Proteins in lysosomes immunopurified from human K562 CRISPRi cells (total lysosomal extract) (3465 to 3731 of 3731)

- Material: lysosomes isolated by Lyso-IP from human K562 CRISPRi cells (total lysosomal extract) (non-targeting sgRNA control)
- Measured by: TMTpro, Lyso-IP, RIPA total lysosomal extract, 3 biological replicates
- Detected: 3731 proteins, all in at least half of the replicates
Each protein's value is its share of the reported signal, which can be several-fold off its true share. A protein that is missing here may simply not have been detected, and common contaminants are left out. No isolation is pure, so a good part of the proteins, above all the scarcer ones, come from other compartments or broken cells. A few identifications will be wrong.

GTPBP1 (GTP-binding protein 1): 5.8 ppm, annotated in: cytoplasm; CARM1 (Histone-arginine methyltransferase CARM1): 5.8 ppm, annotated in: nucleus and cytoplasm; IGSF8 (Immunoglobulin superfamily member 8): 5.8 ppm, annotated in: cell membrane; PDCL3 (Phosducin-like protein 3): 5.8 ppm, annotated in: cytoplasm and perinuclear region; CCDC9 (Coiled-coil domain-containing protein 9): 5.8 ppm; PREPL (Prolyl endopeptidase-like): 5.8 ppm, annotated in: cytoplasm and cytosol; MTMR4 (Phosphatidylinositol-3,5-bisphosphate 3-phosphatase MTMR4): 5.7 ppm, annotated in: early endosome membrane and recycling endosome membrane; SLCO4A1 (Solute carrier organic anion transporter family member 4A1): 5.7 ppm, annotated in: cell membrane; PLEKHM1 (Pleckstrin homology domain-containing family M member 1): 5.7 ppm, annotated in: autolysosome membrane and endosome membrane.
FAM219A (Protein FAM219A): 5.7 ppm; OPTN (Optineurin): 5.6 ppm, annotated in: cytoplasm and perinuclear region; SLC2A4 (Solute carrier family 2, facilitated glucose transporter member 4): 5.6 ppm, annotated in: cell membrane and endomembrane system; POLR2H (DNA-directed RNA polymerases I, II, and III subunit RPABC3): 5.6 ppm, annotated in: nucleus and nucleolus; TNFRSF1A (Tumor necrosis factor receptor superfamily member 1A): 5.6 ppm, annotated in: cell membrane and Golgi; UGCG (Ceramide glucosyltransferase): 5.6 ppm, annotated in: Golgi; KLHL20 (Kelch-like protein 20): 5.5 ppm, annotated in: cytoplasm and perinuclear region; TTC27 (Tetratricopeptide repeat protein 27): 5.5 ppm; PSMD10 (26S proteasome non-ATPase regulatory subunit 10): 5.5 ppm, annotated in: cytoplasm and nucleus.
HSPBP1 (Hsp70-binding protein 1): 5.5 ppm; TEDC2 (Tubulin epsilon and delta complex protein 2): 5.5 ppm, annotated in: cell projection and cilium; FABP5 (Fatty acid-binding protein 5): 5.5 ppm, annotated in: cytoplasm and nucleus; RRP9 (U3 small nucleolar RNA-interacting protein 2): 5.5 ppm, annotated in: nucleus and nucleolus; MT-ND4 (NADH-ubiquinone oxidoreductase chain 4): 5.4 ppm, annotated in: mitochondrion; TOMM34 (Mitochondrial import receptor subunit TOM34): 5.4 ppm, annotated in: cytoplasm and mitochondrion; WDR36 (WD repeat-containing protein 36): 5.4 ppm, annotated in: nucleus and nucleolus; ABT1 (Activator of basal transcription 1): 5.4 ppm, annotated in: nucleus and nucleolus; THAP5 (THAP domain-containing protein 5): 5.4 ppm, annotated in: nucleus.
PSMG1 (Proteasome assembly chaperone 1): 5.4 ppm, annotated in: cytoplasm and endoplasmic reticulum; PEX6 (Peroxisomal ATPase PEX6): 5.4 ppm, annotated in: cytoplasm and cytosol; ARMCX3 (Armadillo repeat-containing X-linked protein 3): 5.4 ppm, annotated in: mitochondrion and cytoplasm; TOMM5 (Mitochondrial import receptor subunit TOM5 homolog): 5.3 ppm, annotated in: mitochondrion; PCSK9 (Proprotein convertase subtilisin/kexin type 9): 5.3 ppm, annotated in: cytoplasm and secreted; FARP2 (FERM, ARHGEF and pleckstrin domain-containing protein 2): 5.3 ppm; NOL6 (Nucleolar protein 6): 5.3 ppm, annotated in: nucleus and nucleolus; MGST3 (Glutathione S-transferase 3, mitochondrial): 5.2 ppm, annotated in: mitochondrion; CDK12 (Cyclin-dependent kinase 12): 5.2 ppm, annotated in: nucleus.
GAB1 (GRB2-associated-binding protein 1): 5.2 ppm; ATG16L1 (Autophagy-related protein 16-1): 5.2 ppm, annotated in: cytoplasm and preautophagosomal structure membrane; SYS1 (Protein SYS1 homolog): 5.2 ppm, annotated in: Golgi; NDUFAF3 (NADH dehydrogenase [ubiquinone] 1 alpha subcomplex assembly factor 3): 5.2 ppm, annotated in: nucleus and mitochondrion; PPM1B (Protein phosphatase 1B): 5.1 ppm, annotated in: cytoplasm and cytosol; SH3BGRL3 (SH3 domain-binding glutamic acid-rich-like protein 3): 5.1 ppm, annotated in: cytoplasm and cytosol; ITPKA (Inositol-trisphosphate 3-kinase A): 5.1 ppm, annotated in: cytoplasm and cytoskeleton; BMPR2 (Bone morphogenetic protein receptor type-2): 5.1 ppm, annotated in: cell membrane; PIP4K2C (Phosphatidylinositol 5-phosphate 4-kinase type-2 gamma): 5 ppm, annotated in: endoplasmic reticulum and cytoplasm.
FUT4 (Alpha-(1,3)-fucosyltransferase 4): 5 ppm, annotated in: Golgi; PRNP (Major prion protein): 5 ppm, annotated in: cell membrane and Golgi; EEF2K (Eukaryotic elongation factor 2 kinase): 5 ppm; RNF168 (E3 ubiquitin-protein ligase RNF168): 4.9 ppm, annotated in: nucleus; IKBKB (Inhibitor of nuclear factor kappa-B kinase subunit beta): 4.9 ppm, annotated in: cytoplasm and nucleus; SARAF (Store-operated calcium entry-associated regulatory factor): 4.9 ppm, annotated in: endoplasmic reticulum; GABARAPL1 (Gamma-aminobutyric acid receptor-associated protein-like 1): 4.9 ppm, annotated in: cytoplasmic vesicle and autophagosome; BAIAP2L1 (BAR/IMD domain-containing adapter protein 2-like 1): 4.9 ppm, annotated in: cytoplasm and cytoskeleton; ARFGAP2 (ADP-ribosylation factor GTPase-activating protein 2): 4.9 ppm, annotated in: cytoplasm and Golgi.
DDX39A (ATP-dependent RNA helicase DDX39A): 4.8 ppm, annotated in: nucleus and cytoplasm; PHACTR2 (Phosphatase and actin regulator 2): 4.8 ppm, annotated in: membrane; PITHD1 (PITH domain-containing protein 1): 4.8 ppm, annotated in: cytoplasm; CLASP2 (CLIP-associating protein 2): 4.8 ppm, annotated in: cytoplasm and cytoskeleton; LDLRAD3 (Low-density lipoprotein receptor class A domain-containing protein 3): 4.8 ppm, annotated in: cell membrane; NEK9 (Serine/threonine-protein kinase Nek9): 4.7 ppm, annotated in: cytoplasm and nucleus; LDAF1 (Lipid droplet assembly factor 1): 4.7 ppm, annotated in: endoplasmic reticulum and lipid droplet; TEX2 (Testis-expressed protein 2): 4.7 ppm, annotated in: endoplasmic reticulum and nucleus; CSNK1E (Casein kinase I isoform epsilon): 4.7 ppm, annotated in: cytoplasm and nucleus.
MSH2 (DNA mismatch repair protein Msh2): 4.6 ppm, annotated in: nucleus and chromosome; TRAM1 (Translocating chain-associated membrane protein 1): 4.6 ppm, annotated in: endoplasmic reticulum; GTF3C3 (General transcription factor 3C polypeptide 3): 4.6 ppm, annotated in: nucleus; GLIPR2 (Golgi-associated plant pathogenesis-related protein 1): 4.6 ppm, annotated in: Golgi; SLC35A1 (CMP-sialic acid transporter): 4.6 ppm, annotated in: Golgi; CCDC77 (Coiled-coil domain-containing protein 77): 4.6 ppm; SLC33A1 (Acetyl-coenzyme A transporter 1): 4.5 ppm, annotated in: endoplasmic reticulum; SNX17 (Sorting nexin-17): 4.5 ppm, annotated in: cytoplasm and early endosome; FYN (Tyrosine-protein kinase Fyn): 4.5 ppm, annotated in: cytoplasm and nucleus.
SPPL3 (Signal peptide peptidase-like 3): 4.5 ppm, annotated in: endoplasmic reticulum and Golgi; ADPGK (ADP-dependent glucokinase): 4.5 ppm, annotated in: secreted; RPL10L (Ribosomal protein uL16-like): 4.5 ppm, annotated in: cytoplasm; ME1 (NADP-dependent malic enzyme): 4.5 ppm, annotated in: cytoplasm; STOML3 (Stomatin-like protein 3): 4.5 ppm, annotated in: cell membrane; SEL1L (Protein sel-1 homolog 1): 4.4 ppm, annotated in: endoplasmic reticulum; TRAPPC10 (Trafficking protein particle complex subunit 10): 4.4 ppm, annotated in: Golgi; TBCB (Tubulin-folding cofactor B): 4.4 ppm, annotated in: cytoplasm and cytoskeleton; KEL (Kell blood group glycoprotein): 4.4 ppm, annotated in: cell membrane.
TNFAIP2 (Tumor necrosis factor alpha-induced protein 2): 4.4 ppm; ABL1 (Tyrosine-protein kinase ABL1): 4.3 ppm, annotated in: cytoplasm and cytoskeleton; DYNLL2 (Dynein light chain 2, cytoplasmic): 4.3 ppm, annotated in: cytoplasm and cytoskeleton; TEFM (Transcription elongation factor, mitochondrial): 4.3 ppm, annotated in: mitochondrion; IGF2BP2 (Insulin-like growth factor 2 mRNA-binding protein 2): 4.3 ppm, annotated in: nucleus and cytoplasm; ATG4A (Cysteine protease ATG4A): 4.3 ppm, annotated in: cytoplasm; RFC3 (Replication factor C subunit 3): 4.3 ppm, annotated in: nucleus; MACROD1 (ADP-ribose glycohydrolase MACROD1): 4.3 ppm, annotated in: nucleus; PPP6R1 (Serine/threonine-protein phosphatase 6 regulatory subunit 1): 4.3 ppm, annotated in: cytoplasm.
XRN1 (5'-3' exoribonuclease 1): 4.3 ppm, annotated in: cytoplasm; FARS2 (Phenylalanine--tRNA ligase, mitochondrial): 4.2 ppm, annotated in: mitochondrion; PFAS (Phosphoribosylformylglycinamidine synthase): 4.2 ppm, annotated in: cytoplasm; PRF1 (Perforin-1): 4.2 ppm, annotated in: cytolytic granule and secreted; PCBD1 (Pterin-4-alpha-carbinolamine dehydratase): 4.2 ppm, annotated in: cytoplasm and nucleus; COMMD4 (COMM domain-containing protein 4): 4.2 ppm, annotated in: cytoplasm and nucleus; GOLPH3L (Golgi phosphoprotein 3-like): 4.1 ppm, annotated in: Golgi; NCDN (Neurochondrin): 4.1 ppm, annotated in: cytoplasm and cytosol; OSBP2 (Oxysterol-binding protein 2): 4.1 ppm, annotated in: membrane and cytoplasmic vesicle.
RNF11 (RING finger protein 11): 4.1 ppm, annotated in: early endosome and recycling endosome; WDR6 (tRNA (34-2'-O)-methyltransferase regulator WDR6): 4.1 ppm, annotated in: cytoplasm; CDC26 (Anaphase-promoting complex subunit CDC26): 4.1 ppm, annotated in: nucleus; SH3BGRL (Adapter SH3BGRL): 4.1 ppm, annotated in: cytoplasm and cytosol; DRG2 (Developmentally-regulated GTP-binding protein 2): 4 ppm, annotated in: nucleus and cytoplasm; TIMMDC1 (Complex I assembly factor TIMMDC1, mitochondrial): 4 ppm, annotated in: mitochondrion; VARS2 (Valine--tRNA ligase, mitochondrial): 4 ppm, annotated in: mitochondrion; ANAPC1 (Anaphase-promoting complex subunit 1): 4 ppm; SLC40A1 (Ferroportin): 3.9 ppm, annotated in: cell membrane and basolateral cell membrane.
NUDCD2 (NudC domain-containing protein 2): 3.9 ppm, annotated in: chromosome and centromere; EMC10 (ER membrane protein complex subunit 10): 3.9 ppm, annotated in: endoplasmic reticulum and secreted; UBE2J1 (Ubiquitin-conjugating enzyme E2 J1): 3.9 ppm, annotated in: endoplasmic reticulum; ZFYVE1 (Zinc finger FYVE domain-containing protein 1): 3.9 ppm, annotated in: Golgi and endoplasmic reticulum; ZNF326 (DBIRD complex subunit ZNF326): 3.8 ppm, annotated in: nucleus; ARMC6 (Armadillo repeat-containing protein 6): 3.8 ppm; AP5B1 (AP-5 complex subunit beta-1): 3.8 ppm; LMTK2 (Serine/threonine-protein kinase LMTK2): 3.8 ppm, annotated in: membrane; LGR4 (Leucine-rich repeat-containing G-protein coupled receptor 4): 3.8 ppm, annotated in: cell membrane.
NMU (Neuromedin-U): 3.8 ppm, annotated in: secreted; ZNHIT2 (Zinc finger HIT domain-containing protein 2): 3.8 ppm; DST (Dystonin): 3.7 ppm, annotated in: cytoplasm and cytoskeleton; RABGGTA (Geranylgeranyl transferase type-2 subunit alpha): 3.7 ppm; ARIH2 (E3 ubiquitin-protein ligase ARIH2): 3.7 ppm, annotated in: nucleus and cytoplasm; TACC3 (Transforming acidic coiled-coil-containing protein 3): 3.7 ppm, annotated in: cytoplasm and cytoskeleton; ZYX (Zyxin): 3.6 ppm, annotated in: cytoplasm and cytoskeleton; PODXL2 (Podocalyxin-like protein 2): 3.6 ppm, annotated in: membrane; APP (Amyloid-beta precursor protein): 3.6 ppm, annotated in: cell membrane and membrane.
DCTN3 (Dynactin subunit 3): 3.6 ppm, annotated in: cytoplasm and cytoskeleton; TBCC (Tubulin-specific chaperone C): 3.6 ppm, annotated in: cytoplasm; PANK4 (4'-phosphopantetheine phosphatase): 3.6 ppm, annotated in: cytoplasm; DDI2 (Protein DDI1 homolog 2): 3.6 ppm, annotated in: cytoplasm and cytosol; RFC2 (Replication factor C subunit 2): 3.5 ppm, annotated in: nucleus; SHROOM4 (Protein Shroom4): 3.5 ppm, annotated in: cytoplasm and cytoskeleton; NFKB2 (Nuclear factor NF-kappa-B p100 subunit): 3.5 ppm, annotated in: nucleus and cytoplasm; MARCKS (Myristoylated alanine-rich C-kinase substrate): 3.5 ppm, annotated in: cell membrane and cytoplasm; KLC1 (Kinesin light chain 1): 3.5 ppm, annotated in: cell projection and growth cone.
SENP2 (Sentrin-specific protease 2): 3.5 ppm, annotated in: nucleus and nuclear pore complex; CNST (Consortin): 3.5 ppm, annotated in: cell membrane and Golgi; NPRL2 (GATOR1 complex protein NPRL2): 3.5 ppm, annotated in: lysosome; DLGAP5 (Disks large-associated protein 5): 3.4 ppm, annotated in: nucleus and cytoplasm; PRKRA (Interferon-inducible double-stranded RNA-dependent protein kinase activator A): 3.4 ppm, annotated in: cytoplasm and perinuclear region; VPS33B (Vacuolar protein sorting-associated protein 33B): 3.4 ppm, annotated in: late endosome membrane and lysosome; TRIP12 (E3 ubiquitin-protein ligase TRIP12): 3.4 ppm, annotated in: nucleus and nucleoplasm; ELP3 (Elongator complex protein 3): 3.4 ppm, annotated in: cytoplasm and nucleus; PNPLA6 (Patatin-like phospholipase domain-containing protein 6): 3.3 ppm, annotated in: endoplasmic reticulum.
FUNDC1 (FUN14 domain-containing protein 1): 3.3 ppm, annotated in: mitochondrion; TMEM164 (Transmembrane protein 164): 3.3 ppm, annotated in: membrane; RABGGTB (Geranylgeranyl transferase type-2 subunit beta): 3.3 ppm; LRRC40 (Leucine-rich repeat-containing protein 40): 3.2 ppm; PTK7 (Inactive tyrosine-protein kinase 7): 3.2 ppm, annotated in: membrane and cell junction; FUT1 (Galactoside alpha-(1,2)-fucosyltransferase 1): 3.2 ppm, annotated in: Golgi; PDS5A (Sister chromatid cohesion protein PDS5 homolog A): 3.2 ppm, annotated in: nucleus; NOM1 (Nucleolar MIF4G domain-containing protein 1): 3.2 ppm, annotated in: nucleus and nucleolus; PALM (Paralemmin-1): 3.1 ppm, annotated in: cell membrane and cell projection.
EDF1 (Endothelial differentiation-related factor 1): 3.1 ppm, annotated in: cytoplasm and nucleus; BCKDK (Branched-chain alpha-ketoacid dehydrogenase kinase): 3.1 ppm, annotated in: mitochondrion; YIPF5 (Protein YIPF5): 3.1 ppm, annotated in: endoplasmic reticulum and Golgi; RAB29 (Ras-related protein Rab-7L1): 3 ppm, annotated in: cell membrane and cytoplasm; LLGL2 (LLGL scribble cell polarity complex component 2): 3 ppm, annotated in: cytoplasm; SURF1 (Surfeit locus protein 1): 3 ppm, annotated in: mitochondrion; PDCD2L (Programmed cell death protein 2-like): 3 ppm; PEF1 (Peflin): 3 ppm, annotated in: cytoplasm and endoplasmic reticulum; LEMD3 (Inner nuclear membrane protein Man1): 3 ppm, annotated in: nucleus.
LTBP1 (Latent-transforming growth factor beta-binding protein 1): 3 ppm, annotated in: secreted and extracellular space; PRAME (Melanoma antigen preferentially expressed in tumors): 3 ppm, annotated in: nucleus and chromosome; CHST11 (Carbohydrate sulfotransferase 11): 2.9 ppm, annotated in: Golgi; CELSR2 (Cadherin EGF LAG seven-pass G-type receptor 2): 2.8 ppm, annotated in: cell membrane; VLDLR (Very low-density lipoprotein receptor): 2.8 ppm, annotated in: cell membrane and membrane; AK1 (Adenylate kinase isoenzyme 1): 2.8 ppm, annotated in: cytoplasm; GGT1 (Glutathione hydrolase 1 proenzyme): 2.8 ppm, annotated in: cell membrane; ASAP1 (Arf-GAP with SH3 domain, ANK repeat and PH domain-containing protein 1): 2.8 ppm, annotated in: cytoplasm and membrane; C4A (Complement C4-A): 2.8 ppm, annotated in: secreted and synapse.
NT5DC2 (5'-nucleotidase domain-containing protein 2): 2.7 ppm, annotated in: cytoplasm; C3 (Complement C3): 2.7 ppm, annotated in: secreted and cell surface; MACO1 (Macoilin): 2.7 ppm, annotated in: nucleus and cell projection; TRIM11 (E3 ubiquitin-protein ligase TRIM11): 2.7 ppm, annotated in: cytoplasm and nucleus; JPT1 (Jupiter microtubule associated homolog 1): 2.7 ppm, annotated in: nucleus and cytoplasm; UQCC4 (Ubiquinol-cytochrome c reductase complex assembly factor 4): 2.6 ppm, annotated in: mitochondrion; ACACB (Acetyl-CoA carboxylase 2): 2.6 ppm, annotated in: mitochondrion; PJA2 (E3 ubiquitin-protein ligase Praja-2): 2.6 ppm, annotated in: cytoplasm and cell membrane; CNOT10 (CCR4-NOT transcription complex subunit 10): 2.5 ppm, annotated in: cytoplasm and nucleus.
CDK13 (Cyclin-dependent kinase 13): 2.5 ppm, annotated in: nucleus; PIH1D1 (PIH1 domain-containing protein 1): 2.5 ppm, annotated in: nucleus; TRIM41 (E3 ubiquitin-protein ligase TRIM41): 2.5 ppm, annotated in: cytoplasm and nucleus; VPS36 (Vacuolar protein-sorting-associated protein 36): 2.5 ppm, annotated in: cytoplasm and endosome; GEMIN4 (Gem-associated protein 4): 2.5 ppm, annotated in: cytoplasm and nucleus; KLF16 (Krueppel-like factor 16): 2.5 ppm, annotated in: nucleus; OXR1 (Oxidation resistance protein 1): 2.5 ppm, annotated in: mitochondrion; RWDD4 (RWD domain-containing protein 4): 2.4 ppm; ARRB1 (Beta-arrestin-1): 2.4 ppm, annotated in: cytoplasm and nucleus.
LRG1 (Leucine-rich alpha-2-glycoprotein): 2.4 ppm, annotated in: secreted; NCEH1 (Neutral cholesterol ester hydrolase 1): 2.4 ppm, annotated in: cell membrane and microsome; MBOAT2 (Membrane-bound glycerophospholipid O-acyltransferase 2): 2.4 ppm, annotated in: endoplasmic reticulum; RABGEF1 (Rab5 GDP/GTP exchange factor): 2.4 ppm, annotated in: cytoplasm and early endosome; ZC3H18 (Zinc finger CCCH domain-containing protein 18): 2.3 ppm, annotated in: nucleus; LRP12 (Low-density lipoprotein receptor-related protein 12): 2.3 ppm, annotated in: membrane and coated pit; MICU1 (Calcium uptake protein 1, mitochondrial): 2.3 ppm, annotated in: mitochondrion; ITPR3 (Inositol 1,4,5-trisphosphate-gated calcium channel ITPR3): 2.3 ppm, annotated in: endoplasmic reticulum and cytoplasmic vesicle; ASMTL (Probable bifunctional dTTP/UTP pyrophosphatase/methyltransferase protein): 2.2 ppm.
GFUS (GDP-L-fucose synthase): 2.2 ppm; EARS2 (Nondiscriminating glutamyl-tRNA synthetase EARS2, mitochondrial): 2.2 ppm, annotated in: mitochondrion; LGALS3BP (Galectin-3-binding protein): 2.2 ppm, annotated in: secreted and extracellular space; SLC9A8 (Sodium/hydrogen exchanger 8): 2.2 ppm, annotated in: Golgi and endosome; PPP4R3A (Serine/threonine-protein phosphatase 4 regulatory subunit 3A): 2.1 ppm, annotated in: cytoplasm and cytoskeleton; TRAPPC14 (Trafficking protein particle complex subunit 14): 2.1 ppm, annotated in: cytoplasm and cytoskeleton; EPHX2 (Bifunctional epoxide hydrolase 2): 2.1 ppm, annotated in: cytoplasm and peroxisome; USP11 (Ubiquitin carboxyl-terminal hydrolase 11): 2.1 ppm, annotated in: nucleus and cytoplasm; LAMP3 (Lysosome-associated membrane glycoprotein 3): 2.1 ppm, annotated in: cell surface and lysosome.
COMMD10 (COMM domain-containing protein 10): 2 ppm, annotated in: cytoplasm and nucleus; SH2D3C (SH2 domain-containing protein 3C): 2 ppm, annotated in: cytoplasm and cell membrane; TIMP3 (Metalloproteinase inhibitor 3): 2 ppm, annotated in: secreted and extracellular space; ICAM5 (Intercellular adhesion molecule 5): 2 ppm, annotated in: membrane; OGA (Protein O-GlcNAcase): 2 ppm, annotated in: nucleus and cytoplasm; RFWD3 (E3 ubiquitin-protein ligase RFWD3): 2 ppm, annotated in: nucleus and pml body; GNG12 (Guanine nucleotide-binding protein G(I)/G(S)/G(O) subunit gamma-12): 1.9 ppm, annotated in: cell membrane; TOP3B (DNA topoisomerase 3-beta-1): 1.8 ppm; NETO2 (Neuropilin and tolloid-like protein 2): 1.8 ppm, annotated in: membrane.
ECD (Protein ecdysoneless homolog): 1.8 ppm, annotated in: cytoplasm and nucleus; CUL7 (Cullin-7): 1.8 ppm, annotated in: cytoplasm and cytoskeleton; PRPSAP2 (Phosphoribosyl pyrophosphate synthase-associated protein 2): 1.8 ppm; CDK9 (Cyclin-dependent kinase 9): 1.7 ppm, annotated in: nucleus and cytoplasm; POLD3 (DNA polymerase delta subunit 3): 1.7 ppm, annotated in: cytoplasm and nucleus; COMTD1 (Catechol O-methyltransferase domain-containing protein 1): 1.6 ppm, annotated in: membrane; NUFIP2 (FMR1-interacting protein NUFIP2): 1.6 ppm, annotated in: nucleus and cytoplasm; PEX1 (Peroxisomal ATPase PEX1): 1.6 ppm, annotated in: cytoplasm and cytosol; CNN2 (Calponin-2): 1.5 ppm.
EMC6 (ER membrane protein complex subunit 6): 1.5 ppm, annotated in: endoplasmic reticulum; AREG (Amphiregulin): 1.5 ppm, annotated in: membrane; MINK1 (Misshapen-like kinase 1): 1.5 ppm, annotated in: cytoplasm and postsynaptic density; HTATSF1 (17S U2 SnRNP complex component HTATSF1): 1.4 ppm, annotated in: nucleus and chromosome; WASL (Actin nucleation-promoting factor WASL): 1.4 ppm, annotated in: cytoplasm and cytoskeleton; TXNDC15 (Thioredoxin domain-containing protein 15): 1.4 ppm, annotated in: cell projection and cilium membrane; HERPUD1 (Homocysteine-responsive endoplasmic reticulum-resident ubiquitin-like domain member 1 protein): 1.4 ppm, annotated in: endoplasmic reticulum; RABEP1 (Rab GTPase-binding effector protein 1): 1.4 ppm, annotated in: cytoplasm and early endosome; ANKRD20A12P (Putative ankyrin repeat domain-containing protein 20A12 pseudogene): 1.4 ppm.
MAVS (Mitochondrial antiviral-signaling protein): 1.4 ppm, annotated in: mitochondrion and peroxisome; PDZD8 (PDZ domain-containing protein 8): 1.3 ppm, annotated in: endoplasmic reticulum; MEPCE (7SK snRNA methylphosphate capping enzyme): 1.3 ppm, annotated in: nucleus; ANKRD17 (Ankyrin repeat domain-containing protein 17): 1.3 ppm, annotated in: cytoplasm and nucleus; ASPSCR1 (Tether containing UBX domain for GLUT4): 1.3 ppm, annotated in: endomembrane system and endoplasmic reticulum; SCG3 (Secretogranin-3): 1.3 ppm, annotated in: cytoplasmic vesicle and secretory vesicle; CNOT7 (CCR4-NOT transcription complex subunit 7): 1.3 ppm, annotated in: nucleus and cytoplasm; BICD1 (Protein bicaudal D homolog 1): 1.2 ppm, annotated in: Golgi; PHF14 (PHD finger protein 14): 1.2 ppm, annotated in: nucleus and chromosome.
ZNF24 (Zinc finger protein 24): 1.2 ppm, annotated in: nucleus; AKT1S1 (Proline-rich AKT1 substrate 1): 1.2 ppm, annotated in: cytoplasm and cytosol; ZBTB9 (Zinc finger and BTB domain-containing protein 9): 1.2 ppm, annotated in: nucleus; C11orf24 (Uncharacterized protein C11orf24): 1.1 ppm, annotated in: cell membrane and Golgi; ZGPAT (Zinc finger CCCH-type with G patch domain-containing protein): 1.1 ppm, annotated in: nucleus; WDR7 (WD repeat-containing protein 7): 1.1 ppm; CNOT11 (CCR4-NOT transcription complex subunit 11): 1 ppm, annotated in: cytoplasm and nucleus; Q5XG85: 0.99 ppm; CD33 (Myeloid cell surface antigen CD33): 0.87 ppm, annotated in: cell membrane and peroxisome.
MRAP2 (Melanocortin-2 receptor accessory protein 2): 0.85 ppm, annotated in: cell membrane and endoplasmic reticulum; SPC24 (Kinetochore protein Spc24): 0.8 ppm, annotated in: nucleus and chromosome; HPS6 (BLOC-2 complex member HPS6): 0.8 ppm, annotated in: microsome membrane and cytoplasm; SLC17A5 (Sialin): 0.63 ppm, annotated in: basolateral cell membrane and cytoplasmic vesicle; TRIM35 (E3 ubiquitin-protein ligase TRIM35): 0.55 ppm, annotated in: cytoplasm and nucleus; EXT2 (Exostosin-2): 0.55 ppm, annotated in: Golgi and endoplasmic reticulum; NUB1 (NEDD8 ultimate buster 1): 0.53 ppm, annotated in: nucleus; TIMM8B (Mitochondrial import inner membrane translocase subunit Tim8 B): 0.41 ppm, annotated in: mitochondrion; EIF4EBP1 (Eukaryotic translation initiation factor 4E-binding protein 1): 0.41 ppm, annotated in: cytoplasm and nucleus.
MRE11 (Double-strand break repair protein MRE11): 0.39 ppm, annotated in: nucleus and chromosome; TRAPPC6B (Trafficking protein particle complex subunit 6B): 0.36 ppm, annotated in: Golgi and endoplasmic reticulum; SEC11C (Signal peptidase complex catalytic subunit SEC11C): 0.33 ppm, annotated in: endoplasmic reticulum; LPCAT1 (Lysophosphatidylcholine acyltransferase 1): 0.32 ppm, annotated in: endoplasmic reticulum and Golgi; ARHGEF40 (Rho guanine nucleotide exchange factor 40): 0.13 ppm, annotated in: cytoplasm; PPAN (Suppressor of SWI4 1 homolog): 0.11 ppm, annotated in: nucleus and nucleolus.